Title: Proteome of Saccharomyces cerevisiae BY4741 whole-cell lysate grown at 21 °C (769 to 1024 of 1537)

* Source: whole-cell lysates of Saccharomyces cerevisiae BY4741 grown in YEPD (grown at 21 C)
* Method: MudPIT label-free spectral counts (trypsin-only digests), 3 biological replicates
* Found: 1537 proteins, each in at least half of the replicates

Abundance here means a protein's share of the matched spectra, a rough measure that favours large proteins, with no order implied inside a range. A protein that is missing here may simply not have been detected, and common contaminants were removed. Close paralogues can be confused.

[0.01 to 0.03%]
* ADE2
* ADE4
* AIM9
* AKR1
* ALD5
* ALO1
* ALT1
* ANT1
* AOS1
* ARC18
* ARP5
* BCP1
* BDF1
* BEM2
* BNA3
* BRE1
* BZZ1
* CAR1
* CBF1
* CBP6
* CCA1
* CCR4
* CDC12
* CDC3
* CDC39
* CDC53
* CDC73
* CHD1
* CHS3
* CKA2
* CMP2
* COQ1
* COQ5
* CTR9
* CWH41
* DBP10
* DDR48
* DNM1
* DPL1
* DRE2
* EAP1
* ECM29
* ECM33
* EHT1
* ELO3
* ELP4
* EMI2
* END3
* ENT5
* ERG4
* ERG8
* ERO1
* FCY1
* FES1
* GAR1
* GCN3
* GCV3
* GCY1
* GDA1
* GIM4
* GIM5
* GIN4
* GRX1
* GRX3
* GRX5
* GSH1
* HHO1
* HOG1
* HRI1
* HSP42
* HTZ1
* HXT2
* IFA38
* IMH1
* IST2
* ISW1
* KRE6
* KRR1
* KTR1
* LAP3
* LCB1
* LEO1
* LEU9
* MCM3
* MCM6
* MEU1
* MGE1
* MIC60
* MLP2
* MNN2
* MRP13
* MTD1
* NAB3
* NBR9
* NDI1
* NIF3
* NMA111
* NMT1
* NOG2
* NOP13
* NOP14
* NOP16
* NOP53
* NPL6
* NP_009612.1 (17-beta-hydroxysteroid dehydrogenase-like protein)
* NP_011272.1 (hypothetical protein YGL242C)
* NP_013632.1 (hypothetical protein YML079W)
* NP_013790.1
* NRD1
* NUP100
* NUP145
* NUP49
* OSH2
* OSH7
* PHB2
* PHO91
* PLB1
* PMT1
* PMT4
* PNP1
* POL30
* PRD1
* PRE1
* PRE10
* PRO1
* PRO3
* PRS1
* PRS5
* PRX1
* PTC2
* PTI1
* PUF4
* PUP3
* PYC1
* RBG2
* RDL2
* REG1
* RET3
* RHO1
* RKI1
* RLP7
* RPA43
* RPA49
* RPB5
* RPL13B
* RPL26A
* RPL39
* RPL42A
* RPN10
* RPN7
* RPO26
* RPS26A
* RPS26B
* RPS29A
* RPS29B
* RRB1
* RRP3
* RRT14
* RSC8
* RSN1
* RSP5
* RTT103
* RUD3
* SAS10
* SCL1
* SCS7
* SDH5
* SDO1
* SDS22
* SEC17
* SEC18
* SEC23
* SEC27
* SEC8
* SED5
* SEY1
* SFA1
* SFH5
* SGD1
* SHS1
* SKP1
* SLA1
* SLA2
* SLY1
* SNF7
* SPB1
* SPN1
* SPT4
* SRP54
* SRP68
* SSB2
* SSD1
* SSF2/SSF1
* SSO2
* STE20
* STE23
* STE24
* STH1
* STO1
* SVF1
* SWA2
* SYP1
* TAF10
* TCD1
* TFG1
* THP2
* TIF11
* TIM44
* TOA2
* TPS2
* TRM1
* TSR1
* TSR4
* UBP3
* UFD2
* URB1
* UTP10
* VAC8
* VMA6
* VPS4
* YAR1
* YBL036C
* YDR476C
* YFR006W
* YIP3
* YKT6
* YLH47
* YOP1
* YPK1
* YSA1

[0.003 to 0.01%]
* APN1
* ARG7
* ATP17
* BRX1
* CIR1
* DOT5
* ENT3
* GLC7
* GSH2
* HRK1
* MSC7
* MSH2
* MVP1
* NP_116671.1 (hypothetical protein YFR016C)
* PCS60
* PHO3
* PIN3
* PPN1
* RPL17A
* SER33
* SGV1
* UTP5
* UTP8
* YBT1
* YOR131C
* ZIM17